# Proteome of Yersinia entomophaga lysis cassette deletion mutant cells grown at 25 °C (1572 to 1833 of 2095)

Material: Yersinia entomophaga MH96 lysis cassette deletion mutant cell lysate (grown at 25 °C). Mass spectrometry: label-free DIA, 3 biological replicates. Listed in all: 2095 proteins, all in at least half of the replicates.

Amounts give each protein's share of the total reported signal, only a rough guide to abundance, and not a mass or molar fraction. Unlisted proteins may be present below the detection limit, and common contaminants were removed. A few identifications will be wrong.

1572. PL78_05765: 28 ppm
1573. PL78_09655: 28 ppm
1574. PL78_08215: 28 ppm
1575. uxuA: 28 ppm
1576. PL78_18425: 28 ppm
1577. PL78_02040: 28 ppm
1578. PL78_08555: 28 ppm
1579. PL78_10290: 28 ppm
1580. PL78_03215: 28 ppm
1581. PL78_07980: 28 ppm
1582. PL78_08170: 28 ppm
1583. PL78_18455: 28 ppm
1584. PL78_01750: 27 ppm
1585. PL78_01320: 27 ppm
1586. PL78_09850: 27 ppm
1587. PL78_09275: 27 ppm
1588. PL78_01565: 27 ppm
1589. zapE: 27 ppm
1590. tqsA: 27 ppm
1591. dtd: 27 ppm
1592. recB: 27 ppm
1593. cmoM: 27 ppm
1594. PL78_11045: 27 ppm
1595. PL78_18945: 27 ppm
1596. PL78_01500: 27 ppm
1597. PL78_11655: 27 ppm
1598. PL78_01765: 27 ppm
1599. PL78_03080: 27 ppm
1600. PL78_12135: 27 ppm
1601. PL78_08830: 27 ppm
1602. PL78_00250: 27 ppm
1603. PL78_02460: 26 ppm
1604. PL78_11500: 26 ppm
1605. PL78_02450: 26 ppm
1606. hda: 26 ppm
1607. PL78_02170: 26 ppm
1608. PL78_10870: 26 ppm
1609. PL78_05405: 26 ppm
1610. znuA: 26 ppm
1611. PL78_01185: 26 ppm
1612. PL78_16380: 26 ppm
1613. PL78_13185: 26 ppm
1614. PL78_07080: 26 ppm
1615. PL78_17070: 26 ppm
1616. PL78_01515: 26 ppm
1617. PL78_14325: 26 ppm
1618. PL78_00800: 26 ppm
1619. rep: 26 ppm
1620. PL78_17920: 26 ppm
1621. PL78_07405: 25 ppm
1622. radA: 25 ppm
1623. PL78_11570: 25 ppm
1624. hflD: 25 ppm
1625. PL78_00950: 25 ppm
1626. malQ: 25 ppm
1627. PL78_18575: 25 ppm
1628. PL78_04960: 25 ppm
1629. nadA: 25 ppm
1630. PL78_04270: 25 ppm
1631. nsrR: 25 ppm
1632. PL78_13395: 25 ppm
1633. PL78_02540: 25 ppm
1634. mutM: 25 ppm
1635. PL78_14845: 25 ppm
1636. PL78_05420: 25 ppm
1637. malF: 25 ppm
1638. PL78_15120: 25 ppm
1639. PL78_18670: 25 ppm
1640. hmsH: 25 ppm
1641. PL78_06535: 25 ppm
1642. PL78_16010: 25 ppm
1643. dnaE: 25 ppm
1644. PL78_04415: 25 ppm
1645. PL78_01875: 24 ppm
1646. trkA: 24 ppm
1647. leuC: 24 ppm
1648. udk: 24 ppm
1649. ansA: 24 ppm
1650. gsk: 24 ppm
1651. PL78_05875: 24 ppm
1652. PL78_03160: 24 ppm
1653. PL78_12475: 24 ppm
1654. tusA: 24 ppm
1655. PL78_10250: 24 ppm
1656. PL78_09980: 24 ppm
1657. sbcD: 23 ppm
1658. trkD: 23 ppm
1659. PL78_02490: 23 ppm
1660. PL78_17080: 23 ppm
1661. PL78_00830: 23 ppm
1662. PL78_07275: 23 ppm
1663. tdcC: 23 ppm
1664. PL78_13455: 23 ppm
1665. PL78_03355: 23 ppm
1666. metH: 23 ppm
1667. rlmH: 23 ppm
1668. PL78_03670: 23 ppm
1669. PL78_07955: 23 ppm
1670. PL78_00835: 23 ppm
1671. PL78_10665: 23 ppm
1672. lolD: 23 ppm
1673. ispE: 23 ppm
1674. PL78_05175: 23 ppm
1675. PL78_14085: 23 ppm
1676. PL78_05645: 23 ppm
1677. PL78_18190: 22 ppm
1678. PL78_13000: 22 ppm
1679. ubiX: 22 ppm
1680. cdsA: 22 ppm
1681. matP: 22 ppm
1682. PL78_18345: 22 ppm
1683. PL78_19190: 22 ppm
1684. PL78_07225: 22 ppm
1685. PL78_18175: 22 ppm
1686. PL78_14280: 22 ppm
1687. PL78_16585: 22 ppm
1688. PL78_05255: 22 ppm
1689. PL78_04975: 22 ppm
1690. PL78_08910: 22 ppm
1691. PL78_00605: 22 ppm
1692. PL78_15875: 22 ppm
1693. PL78_01375: 22 ppm
1694. PL78_02840: 22 ppm
1695. glnE: 22 ppm
1696. hmp: 22 ppm
1697. dnaG: 22 ppm
1698. PL78_18970: 22 ppm
1699. pncB: 22 ppm
1700. dctA: 22 ppm
1701. PL78_08900: 21 ppm
1702. glsA: 21 ppm
1703. PL78_10530: 21 ppm
1704. PL78_14195: 21 ppm
1705. PL78_17580: 21 ppm
1706. sirA: 21 ppm
1707. mutL: 21 ppm
1708. PL78_10490: 21 ppm
1709. PL78_15880: 21 ppm
1710. pspF: 21 ppm
1711. artP: 21 ppm
1712. PL78_00380: 21 ppm
1713. astA: 21 ppm
1714. lplA: 21 ppm
1715. PL78_15640: 20 ppm
1716. PL78_03675: 20 ppm
1717. greB: 20 ppm
1718. PL78_15115: 20 ppm
1719. syd: 20 ppm
1720. PL78_12860: 20 ppm
1721. PL78_16215: 20 ppm
1722. PL78_10595: 20 ppm
1723. dipZ: 20 ppm
1724. PL78_13465: 20 ppm
1725. PL78_02320: 20 ppm
1726. PL78_12210: 20 ppm
1727. purN: 20 ppm
1728. PL78_07575: 20 ppm
1729. aroQ: 20 ppm
1730. xni: 20 ppm
1731. PL78_01825: 20 ppm
1732. lpxB: 19 ppm
1733. PL78_17100: 19 ppm
1734. PL78_00255: 19 ppm
1735. PL78_05480: 19 ppm
1736. PL78_01795: 19 ppm
1737. PL78_11970: 19 ppm
1738. PL78_03880: 19 ppm
1739. PL78_17425: 19 ppm
1740. PL78_18360: 19 ppm
1741. PL78_11060: 19 ppm
1742. PL78_15425: 19 ppm
1743. chbG: 19 ppm
1744. PL78_12615: 19 ppm
1745. PL78_17060: 18 ppm
1746. PL78_05600: 18 ppm
1747. PL78_09090: 18 ppm
1748. PL78_01395: 18 ppm
1749. miaA: 18 ppm
1750. PL78_17905: 18 ppm
1751. PL78_09430: 18 ppm
1752. cobB: 18 ppm
1753. PL78_03640: 18 ppm
1754. PL78_00990: 18 ppm
1755. PL78_06015: 18 ppm
1756. PL78_00510: 18 ppm
1757. lptC: 18 ppm
1758. PL78_08725: 18 ppm
1759. PL78_16460: 18 ppm
1760. actP: 18 ppm
1761. PL78_15345: 18 ppm
1762. srkA: 18 ppm
1763. nagK: 18 ppm
1764. PL78_06545: 18 ppm
1765. PL78_05035: 18 ppm
1766. PL78_10860: 17 ppm
1767. PL78_06500: 17 ppm
1768. PL78_05725: 17 ppm
1769. glgX: 17 ppm
1770. PL78_06800: 17 ppm
1771. PL78_01605: 17 ppm
1772. PL78_15400: 17 ppm
1773. xseB: 17 ppm
1774. PL78_13325: 17 ppm
1775. modC: 17 ppm
1776. lldD: 17 ppm
1777. PL78_04220: 17 ppm
1778. PL78_18015: 17 ppm
1779. metAS: 17 ppm
1780. argR: 17 ppm
1781. PL78_11650: 17 ppm
1782. PL78_14715: 17 ppm
1783. PL78_10910: 17 ppm
1784. PL78_07230: 17 ppm
1785. rnpA: 17 ppm
1786. rnk: 17 ppm
1787. znuC: 17 ppm
1788. queE: 16 ppm
1789. PL78_00770: 16 ppm
1790. PL78_15755: 16 ppm
1791. PL78_01950: 16 ppm
1792. PL78_00515: 16 ppm
1793. PL78_14425: 16 ppm
1794. PL78_06475: 16 ppm
1795. cheB: 16 ppm
1796. PL78_04375: 16 ppm
1797. recC: 16 ppm
1798. xseA: 16 ppm
1799. PL78_06490: 16 ppm
1800. PL78_15960: 16 ppm
1801. PL78_00610: 16 ppm
1802. menC: 16 ppm
1803. PL78_09415: 16 ppm
1804. PL78_04565: 16 ppm
1805. PL78_16200: 16 ppm
1806. PL78_18855: 16 ppm
1807. PL78_03845: 16 ppm
1808. PL78_02985: 16 ppm
1809. PL78_02675: 15 ppm
1810. PL78_12140: 15 ppm
1811. PL78_19045: 15 ppm
1812. PL78_12080: 15 ppm
1813. glnG: 15 ppm
1814. recD: 15 ppm
1815. secG: 15 ppm
1816. PL78_04340: 15 ppm
1817. cysG: 15 ppm
1818. PL78_14215: 15 ppm
1819. cpxA: 15 ppm
1820. mnmC: 15 ppm
1821. PL78_17045: 15 ppm
1822. holA: 15 ppm
1823. PL78_07215: 15 ppm
1824. astE: 14 ppm
1825. PL78_01345: 14 ppm
1826. PL78_10895: 14 ppm
1827. PL78_15735: 14 ppm
1828. malT: 14 ppm
1829. PL78_13250: 14 ppm
1830. astB: 14 ppm
1831. PL78_11865: 14 ppm
1832. lpxK: 14 ppm
1833. PL78_04715: 14 ppm